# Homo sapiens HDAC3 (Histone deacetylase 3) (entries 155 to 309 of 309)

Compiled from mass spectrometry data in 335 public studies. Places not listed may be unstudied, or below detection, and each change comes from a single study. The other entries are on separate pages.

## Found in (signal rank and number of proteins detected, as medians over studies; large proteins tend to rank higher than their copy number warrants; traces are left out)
- 22Rv1 cells	rank 4000 of 6700 (3 studies, 3600 to 4700)
- A375 cells	rank 4200 of 7400 (6 studies, 3100 to 5000)
- KM12L4a cells	rank 3700 of 5600 (1 study)
- articular chondrocytes	rank 4200 of 7200 (1 study)
- A549-ACE2 cells (Homo sapiens with Severe acute respiratory syndrome coronavirus 2)	rank 3900 of 6300 (1 study)
- H4 cells	rank 3600 of 5100 (1 study)
- GAMG cells	rank 4200 of 7000 (2 studies, 4100 to 4300)
- HEK293T cells	rank 4400 of 7700 (10 studies, middle half 3300 to 5000)
- iPSC-derived retinal pigment epithelium	rank 4300 of 7600 (1 study)
- cardiac organoids	rank 4100 of 6600 (1 study)
- HEK293 Flp-In cells	rank 4600 of 8400 (1 study)
- THP-1 cells	rank 3900 of 6100 (5 studies, 2500 to 4100)
- choroid plexus organoids	rank 4000 of 6300 (1 study)
- fibroblasts	rank 4100 of 6800 (3 studies, 1600 to 4400)
- HFFF-TERT fibroblasts	rank 3800 of 5700 (1 study)
- JeKo-1 cells	rank 3700 of 5500 (1 study)
- glioblastoma cells	rank 4300 of 7200 (1 study)
- MOLM-13 cells	rank 3900 of 5800 (3 studies, 1600 to 4700)
- OCI-AML2 cells	rank 4000 of 6100 (1 study)
- intestinal organoid monolayers (Homo sapiens with microbial community)	rank 4000 of 6300 (1 study)
- CD34+ hematopoietic stem/progenitor cells	rank 4300 of 7000 (1 study)
- embryonic stem cells	rank 4800 of 9000 (3 studies, 4400 to 6400)
- blastocyst	rank 3900 of 5800 (1 study)
- T-REx-293 cells	rank 4800 of 8900 (1 study)
- LS1034 cells	rank 4500 of 7900 (1 study)
- U1 cells (Homo sapiens with Human immunodeficiency virus 1)	rank 4100 of 6400 (1 study)
- ME-1 cells	rank 3900 of 5800 (1 study)
- pancreatic cancer cells	rank 4300 of 7000 (2 studies, 3500 to 5100)
- HFFF-TERT fibroblasts (Homo sapiens with Vaccinia virus)	rank 3900 of 5800 (1 study)
- HMy2.C1R cells	rank 4500 of 7700 (1 study)
- neural stem cells	rank 4700 of 8400 (2 studies, 4500 to 4900)
- SK-MEL-28 cells	rank 5400 of 11000 (1 study)
- PLB-985 cells	rank 4000 of 5900 (1 study)
- HCCLM3 cells	rank 4000 of 5800 (1 study)
- MDA-MB-231 cells	rank 5000 of 9300 (4 studies, 3300 to 5400)
- colorectal tumor	rank 5200 of 10000 (1 study)
- QBI-293 cells	rank 4400 of 7000 (1 study)
- HaCaT cells (Homo sapiens with Human alphaherpesvirus 1)	rank 4000 of 5800 (1 study)
- RS4;11 cells	rank 4000 of 5800 (1 study)
- OVCAR-8 cells	rank 4100 of 6000 (1 study)
- iPSC-derived neurons	rank 4700 of 8100 (3 studies, 3200 to 5000)
- jejunal enterocytes	rank 4100 of 6200 (1 study)
- U-87 MG cells	rank 4500 of 7400 (1 study)
- SIG-M5 cells	rank 4000 of 5800 (1 study)
- U937 cells	rank 4300 of 6400 (3 studies, 2400 to 4600)
- IMR-90 cells	rank 4600 of 7500 (1 study)
- Ramos cells	rank 4400 of 6700 (2 studies)
- NCI-H1568 cells	rank 4500 of 7200 (1 study)
- COR-L24 cells	rank 4900 of 8500 (1 study)
- SNU-C5 cells	rank 4800 of 8000 (1 study)
- LM2 cells	rank 4600 of 7400 (1 study)
- A2780 cells	rank 4700 of 7600 (2 studies, 4200 to 5100)
- Ishikawa cells	rank 4400 of 6800 (1 study)
- MM.1S cells	rank 4700 of 7600 (2 studies, 4400 to 5100)
- NB4 cells	rank 4200 of 6000 (1 study)
- SNU-C5 cells (Homo sapiens with Escherichia coli)	rank 5200 of 9100 (1 study)
- urothelial cells (Homo sapiens with BK polyomavirus)	rank 4700 of 7500 (1 study)
- pericytes	rank 4400 of 6500 (1 study)
- PC-3 cells	rank 4800 of 7500 (4 studies, 3800 to 5100)
- THP-1 macrophages (Homo sapiens with Vaccinia virus)	rank 4700 of 7200 (1 study)
- cerebral organoids	rank 4800 of 7500 (3 studies, 4200 to 4900)
- urothelial cells	rank 4800 of 7500 (1 study)
- DLD-1 cells	rank 5300 of 9300 (2 studies, 5200 to 5500)
- HUVEC	rank 5100 of 8500 (3 studies, 3300 to 5700)
- TT cells	rank 5000 of 8100 (1 study)
- CD8+ CAR-T cells	rank 4400 of 6400 (1 study)
- RKO cells	rank 4700 of 7300 (1 study)
- Hep3B2.1-7 cells	rank 4500 of 6600 (1 study)
- PANC-1 cells	rank 5100 of 8200 (2 studies, 4500 to 5700)
- retinal pigment epithelium	rank 4700 of 7100 (1 study)
- trophectoderm-like cells	rank 5200 of 8600 (1 study)
- lentoid bodies	rank 5300 of 8700 (1 study)
- N/TERT-1 keratinocytes	rank 4700 of 6900 (1 study)
- foreskin fibroblasts	rank 5400 of 9000 (1 study)
- HFFF-TERT fibroblasts (Homo sapiens with human cytomegalovirus)	rank 4900 of 7300 (1 study)
- OCI-Ly1 cells	rank 5100 of 7900 (1 study)
- renal proximal tubular epithelial cells	rank 5000 of 7500 (1 study)
- renal proximal tubular epithelial cells (Homo sapiens with BK polyomavirus)	rank 5100 of 7500 (1 study)
- cancer cell lines	rank 5000 of 7300 (1 study)
- iPSC-derived neural cells	rank 5400 of 8300 (1 study)
- HepG2 cells	rank 5200 of 7800 (6 studies, 2700 to 5900)
- brain endothelial cells	rank 5500 of 8500 (1 study)
- mesenchymal stem cells	rank 5200 of 7500 (1 study)
- aortic endothelial cells	rank 5700 of 8600 (1 study)
- lung endothelial cells	rank 5700 of 8500 (1 study)
- RC-K8 cells	rank 5400 of 7800 (1 study)
- kidney endothelial cells	rank 5900 of 8500 (1 study)
- iPSC-derived macrophages	rank 6200 of 9100 (1 study)

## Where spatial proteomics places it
- nucleus	U2OS cells, NCI-H1568 cells, NCI-H1975 cells, NCI-H2009 cells, NCI-H727 cells, Flp-In 293 cells, CFBE41o- cells

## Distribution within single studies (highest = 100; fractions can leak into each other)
- SU.86.86 cells 100, KYSE-270 cells 78, COR-L24 cells 59, TT cells 48
- Jurkat cells 100, CAL-33 cells 53, HEK293T cells 50, SK-N-AS cells 45
- SW1990 cells 100, AsPC-1 cells 70, Panc 10.05 cells 61, MIA PaCa-2 cells 43, down to PANC-1 cells 32

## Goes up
- embryoid bodies differentiated from human hi12 iPSCs vs human hi12 induced pluripotent stem cells | embryoid bodies vs iPSCs | 1.4-fold (n=3)
- crude chromatin fraction of human HEK293 cells | heat shock vs control | 2.5-fold (n=3)
- crude chromatin fraction of human HEK293 cells | heat shock followed by recovery vs control | 2.4-fold (n=3)
- day-12 induced neurons derived from human H9 embryonic stem cells | FAM134A/B/C, TEX264 and CCPG1 quintuple knockout vs wild type | 1.5-fold (n=3)
- human induced pluripotent stem cells 201B7 vs human dermal fibroblasts HDF1388 in culture | iPSC 201B7 vs parental dermal fibroblasts | 1.5-fold (n=3)
- liver tissue from patients with hepatocellular carcinoma | hepatocellular carcinoma tumor vs adjacent non-tumor tissue | 2.2-fold (n=124)
- early-stage non-small cell lung cancer tumours | large cell neuroendocrine carcinoma vs adenocarcinoma | 1.3-fold (n=10)
- human MDA-MB-231 breast cancer cells | palbociclib (7 days) vs DMSO, in serum-containing medium | 1.5-fold (n=2)
- human MDA-MB-231 breast cancer cells | palbociclib (7 days) vs DMSO, serum-free medium for the last 24 h | 1.3-fold (n=3)

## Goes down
- cultured human cells | covalent PIN1 inhibitor CL41 vs DMSO | 1.4-fold (n=2)
- human neocortex-derived neuroepithelial stem cell cultures | 120 days of differentiation vs undifferentiated stem cells | 1.9-fold (n=2)
- patient-derived GNS166 glioma stem cells cultured as adherent neural stem cell cultures | 5 µM FRB44 vs untreated | 1.6-fold (n=4)
- human GSC456 glioblastoma stem cells | YRDC knockdown vs control knockdown, both in high threonine medium | 1.4-fold (n=4)
- human HEK293 cells | FLAG-UPF3A overexpression vs wild type | quantified only in wild type (n=4)
- human hiPSC-derived Ngn2-induced neurons vs human hiPSCs | Ngn2-induced neurons (18 days) vs hiPSCs | 1.8-fold (n=2)
- H9 human embryonic stem cells differentiating into induced neurons by NGN2 induction | day 1 vs day 0 of neuronal differentiation | 1.4-fold (n=2)
- H9 human embryonic stem cells differentiating into induced neurons by NGN2 induction | day 2 vs day 0 of neuronal differentiation | 1.6-fold (n=2)
- H9 human embryonic stem cells differentiating into induced neurons by NGN2 induction | day 4 vs day 0 of neuronal differentiation | 1.6-fold (n=2)
- H9 human embryonic stem cells differentiating into induced neurons by NGN2 induction | day 6 vs day 0 of neuronal differentiation | 1.6-fold (n=2); this study has 3 more such comparisons
- human KOLF2.1J iPSCs differentiated into neurons in culture | day 7 of neuronal differentiation vs undifferentiated iPSCs | 1.6-fold (n=5)
- human KOLF2.1J iPSCs differentiated into neurons in culture | day 10 of neuronal differentiation vs undifferentiated iPSCs | 1.8-fold (n=5)
- human KOLF2.1J iPSCs differentiated into neurons in culture | day 14 of neuronal differentiation vs undifferentiated iPSCs | 1.6-fold (n=5)
- human KOLF2.1J iPSCs differentiated into neurons in culture | day 21 of neuronal differentiation vs undifferentiated iPSCs | 1.6-fold (n=5)
- human KOLF2.1J iPSCs differentiated into neurons in culture | day 28 of neuronal differentiation vs undifferentiated iPSCs | 2.9-fold (n=5)
- human Ff-I01 iPSCs differentiated into hepatocyte-like cells in 2D culture | day 13 of differentiation vs day 0 iPSCs | 1.4-fold (n=3)
- human Ff-I01 iPSCs differentiated into hepatocyte-like cells in 2D culture | day 17 of differentiation vs day 0 iPSCs | 2-fold (n=2)
- human Ff-I01 iPSCs differentiated into hepatocyte-like cells in 2D culture | day 21 of differentiation vs day 0 iPSCs | 1.9-fold (n=3)
- human LNCaP cells | compound T (48 h) vs DMSO | 1.6-fold (n=3)
- human MCF-7 breast cancer cells FACS-sorted from 3D spheroids | co-culture with neural progenitor cells vs spheroids alone | 1.5-fold (n=4)
- human MDA-MB-231 triple-negative breast cancer cells | TR-57 (150 nM, 48 h) vs DMSO vehicle | 1.7-fold (n=11)
- human MM1.S multiple myeloma cells | YX968 (0.05 µM, 3 h) vs DMSO | 10-fold (n=2)
- human OMM2.5 uveal melanoma cells expressing Cas9 with a doxycycline-inducible CDS2 sgRNA | doxycycline-induced CDS2 knockout vs DMSO vehicle | 1.3-fold (n=3)
- human PaTu-8902 pancreatic cancer cells | 5 uM brequinar (7 days) vs DMSO | 1.6-fold (n=3)
- human ReNcell neural stem cells differentiated into neurons | day 3 vs day 0 of neuronal induction, 2D culture | 1.4-fold (n=2)
- human ReNcell neural stem cells differentiated into neurons | day 8 vs day 0 of neuronal induction, 2D culture | 1.6-fold (n=2)
- human ReNcell neural stem cells differentiated into neurons | day 18 vs day 0 of neuronal induction, 2D culture | 1.8-fold (n=2)
- human ReNcell neural stem cells differentiated into neurons | day 3 vs day 0 of neuronal induction, 3D culture | 1.4-fold (n=2)
- human ReNcell neural stem cells differentiated into neurons | day 8 vs day 0 of neuronal induction, 3D culture | 1.4-fold (n=2)
- in vitro differentiated human SGBS adipocytes | 10 µM TBBPA vs DMSO (8 days) | 1.8-fold (n=4)
- human SW620 colorectal cancer cells | oxaliplatin vs untreated, both with OGT knockdown | quantified only in siOGT (n=3)
- human U251 glioblastoma cells under continuous temozolomide treatment | temozolomide for 3 days vs untreated | 1.5-fold (n=5)
- human U251 glioblastoma cells under continuous temozolomide treatment | temozolomide for 6 days vs untreated | 2.6-fold (n=5)
- human U251 glioblastoma cells under continuous temozolomide treatment | temozolomide for 10 days vs untreated | 1.7-fold (n=5)
- tissue-engineered human veins | reconditioning with whole blood vs decellularized | 1.6-fold (n=15)
- human WI-38 fibroblast cells | aging vs control | 2-fold

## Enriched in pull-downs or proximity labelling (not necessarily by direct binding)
- BioID streptavidin pull-downs of BirA*-GR from human Flp-In T-REx 293 cells vs streptavidin pull-downs of BirA* control from human Flp-In T-REx 293 cells | BirA*-GR pull-down vs BirA* alone, both with dexamethasone | 12-fold (n=2)
- streptavidin pull-downs of biotinylated proteins from human HEK293T cells | C-terminal BirA-PAX3-FOXO1 proximity labelling vs BirA alone | quantified only in C-BirA PAX3-FOXO1 (n=4)
- anti-GATA4 pull-downs from nuclear extracts of human iPSC-derived cardiac progenitors | anti-GATA4 pull-down from wild-type vs GATA4-knockout cells | quantified only in wild type (n=3)
- anti-GFP pull-downs from nuclear extracts of human K562 cells | GFP-LSD1 pull-down vs control pull-down | 61-fold (n=3)
- neutravidin pull-downs of biotinylated proteins from human NB4 cells expressing BirA ligase | C/EBPα p42-BirA vs BirA alone | 5.4-fold (n=8)
- neutravidin pull-downs of biotinylated proteins from human NB4 cells expressing BirA ligase | C/EBPα p30-BirA vs BirA alone | 3.3-fold (n=4)
- RIME chromatin pull-downs from human VCaP cells | AR pull-down vs normal rabbit serum control pull-down, both with DHT for 2 h | quantified only in AR DMSO DHT (n=3)

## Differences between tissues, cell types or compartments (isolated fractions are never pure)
- Homo sapiens CD4+ T cells | nucleus vs cytosol, resting cells | 2-fold higher (n=3)
- Homo sapiens | foreskin fibroblasts vs HS980 embryonic stem cells | 1.5-fold lower (n=3)
- Homo sapiens HEK293F cells | nuclear fraction vs cytoplasmic fraction | 8.5-fold higher (n=4)
- Homo sapiens | HepG2 cells vs PH5CH hepatocytes | 1.7-fold lower (n=3)

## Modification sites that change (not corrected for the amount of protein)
- S424 phosphorylation (O15379): differentiated human SGBS adipocytes at day 12 | 2 µM rosiglitazone vs solvent control | 5-fold higher (n=4)
- S74 phosphorylation (O15379): human BL-2 Burkitt lymphoma cells | 30 min anti-IgM stimulation vs unstimulated, both with DMSO solvent | 1.6-fold higher (n=2)
- S74 phosphorylation (O15379): human cardiac myocytes (HCM) in culture | 10% serum (10 min) vs untreated | 2.5-fold higher (n=4)
- T76 phosphorylation (O15379): human OVCAR-8 ovarian cancer cells | brigatinib (2.5 µM, 24 h) vs untreated | 1.4-fold lower (n=3)
- T76 phosphorylation (O15379): human RPE1 epithelial cells | DYRK1B-SFB overexpression (doxycycline, 36 h) vs DYRK1B control line | 1.4-fold higher (n=2)
- T76 phosphorylation (O15379): human RPE-1 retinal pigment epithelial cells | DYRK1A(WT)-SFB overexpression vs parental | 2.4-fold higher (n=4)
- T76 phosphorylation (O15379): human RPE-1 retinal pigment epithelial cells | kinase-dead DYRK1A(K188R)-SFB vs wild-type DYRK1A-SFB overexpression | 2.1-fold lower (n=4)